# rfc3 Replication factor C subunit 3 in Danio rerio

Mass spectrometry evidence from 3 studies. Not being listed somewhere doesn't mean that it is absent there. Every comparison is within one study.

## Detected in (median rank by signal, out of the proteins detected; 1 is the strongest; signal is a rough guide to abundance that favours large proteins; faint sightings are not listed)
• PAC2 cells; #180 of 6400 (1 study)
• sperm; #1300 of 4700 (1 study)
• larval trunk; #4200 of 6800 (1 study)

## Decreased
• day 14 (stationary phase) vs day 8 (exponential phase), in zebrafish PAC2 embryonic cell line cultured cells: 1.5x (n=4)
• day 28 (late stationary phase) vs day 4 (early exponential phase), in zebrafish PAC2 embryonic cell line cultured cells: 2.7x (n=3)
• day 18 (early stationary phase) vs day 7 (mid-exponential phase), in zebrafish PAC2 embryonic cell line cultured cells: 2.1x (n=3)